# Kptn (KICSTOR complex protein kaptin) in Mus musculus

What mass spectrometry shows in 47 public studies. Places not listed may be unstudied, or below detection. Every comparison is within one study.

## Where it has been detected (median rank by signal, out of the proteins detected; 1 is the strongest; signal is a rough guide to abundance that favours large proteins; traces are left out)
hematopoietic progenitor cells: rank 1800 of 6600 (1 study)
cerebral cortex: rank 2800 of 5700 (2 studies, 1200 to 4400)
retina: rank 3300 of 6800 (2 studies, 1400 to 5100)
subcutaneous adipose tissue: rank 4300 of 8700 (1 study)
MIN6 cells: rank 4500 of 8300 (1 study)
visceral adipose tissue: rank 4700 of 8700 (1 study)
striatum: rank 4800 of 8800 (1 study)
brain: rank 4500 of 7500 (5 studies, 4100 to 5300)
liver: rank 4500 of 7300 (12 studies, middle half 3400 to 5100)
spermatogonia: rank 4500 of 7300 (1 study)
B cells: rank 4600 of 7500 (1 study)
spermatocytes: rank 4500 of 7000 (1 study)
hypothalamus: rank 4400 of 6700 (2 studies, 4300 to 4600)
B16-F10 cells: rank 4700 of 7400 (1 study)
brown adipose tissue: rank 4900 of 7900 (1 study)
neuroblastoma tumor: rank 5000 of 8200 (2 studies, 3900 to 6100)
pancreas: rank 5200 of 7900 (1 study)
spinal cord stem cell cultures: rank 5100 of 7700 (1 study)
Th2 cells: rank 5000 of 7200 (1 study)
CD8+ T cells: rank 5400 of 7800 (2 studies)
embryonic fibroblasts: rank 5800 of 9000 (1 study)
testis: rank 6100 of 9600 (2 studies, 6000 to 6200)
spleen: rank 5800 of 8300 (1 study)
kidney: rank 6600 of 11000 (1 study)
lung: rank 6600 of 9700 (1 study)

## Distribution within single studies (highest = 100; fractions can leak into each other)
fractions of neural stem cells: cytosol 100, whole 48, nucleus 18

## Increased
LPS and IL-4 (24 h) vs naive, in CD19+ B cells sorted from lymph nodes of adult C57BL/6 mice: 1.5-fold (n=3)
anti-CD40 + IL-4 (40 h) vs naive, in B cells purified from lymph nodes of adult C57BL/6 mice: 2.6-fold (n=3)
anti-IgM (40 h) vs naive, in B cells purified from lymph nodes of adult C57BL/6 mice: 1.7-fold (n=3)
anti-IgM + anti-CD40 (40 h) vs naive, in B cells purified from lymph nodes of adult C57BL/6 mice: 1.9-fold (n=3)
anti-IgM + anti-CD40 + IL-4 (40 h) vs naive, in B cells purified from lymph nodes of adult C57BL/6 mice: 2.5-fold (n=3)
anti-IgM + IL-4 (40 h) vs naive, in B cells purified from lymph nodes of adult C57BL/6 mice: 3.1-fold (n=3)
48 h of epiblast-like cell induction vs untreated, in mouse embryonic stem cells (E14TG2a) differentiated towards epiblast-like cells: 1.9-fold (n=4)

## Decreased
6-AN/Cys@ZIF-8 (24 h) vs untreated, in mouse Hepa1-6 hepatoma cells: 1.7-fold (n=4)
osmotic stress (sucrose 450 mosm/L, 24 h) vs control medium, both mock transfected, in mouse embryonic fibroblast (MEF) cells: 4.4-fold (n=5)
early pachytene vs zygotene spermatocytes, in sorted male germ cells from mouse testis: 1.7-fold (n=3)

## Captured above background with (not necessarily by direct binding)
LysoTag lysosome IP vs mock IP, wild-type VPS35, in anti-HA pull-downs from immortalized mouse embryonic fibroblasts: quantified only in WT lysosome IP (n=6)
LysoTag lysosome IP vs mock IP, VPS35 D620N, in anti-HA pull-downs from immortalized mouse embryonic fibroblasts: quantified only in D620N lysosome IP (n=6)
LysoTag lysosome IP vs mock IP, in anti-HA pull-downs from homozygous VPS35 D620N knock-in mouse embryonic fibroblasts: quantified only in DMSO lysosome IP (n=6)
TMEM192-3xHA anti-HA LysoIP vs untagged background, cells without human APOE, in anti-HA lysosome immunoprecipitates from mouse Neuro-2a neuroblastoma cells: 1200-fold (n=3)
TMEM192-3xHA anti-HA LysoIP vs untagged background, cells expressing human APOE3, in anti-HA lysosome immunoprecipitates from mouse Neuro-2a neuroblastoma cells: 30-fold (n=3)
TMEM192-3xHA anti-HA LysoIP vs untagged background, cells expressing human APOE4, in anti-HA lysosome immunoprecipitates from mouse Neuro-2a neuroblastoma cells: 840-fold (n=3)

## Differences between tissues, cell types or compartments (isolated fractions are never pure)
nucleus vs cytosol, in mouse neural stem cells: 5.2-fold lower (n=4)